# Caenorhabditis elegans cdk-9 (Probable cyclin-dependent kinase 9) [Q9TVL3]

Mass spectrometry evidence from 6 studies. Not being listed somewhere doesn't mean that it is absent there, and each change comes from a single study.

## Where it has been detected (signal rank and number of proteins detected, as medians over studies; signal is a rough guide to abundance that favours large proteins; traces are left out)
* young adult | no. 2100 of 5400 (1 study)
* L4 larva | no. 3100 of 6000 (1 study)
* whole animal | no. 3200 of 6000 (1 study)
* whole body | no. 3100 of 5300 (3 studies, 2800 to 3300)

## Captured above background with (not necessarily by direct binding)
* DAF-16::TurboID pull-down in daf-2(e1370) vs control line pull-down [streptavidin pull-downs of biotinylated proteins from whole Caenorhabditis elegans animals]: quantified only in DAF-16 daf-2 (n=3)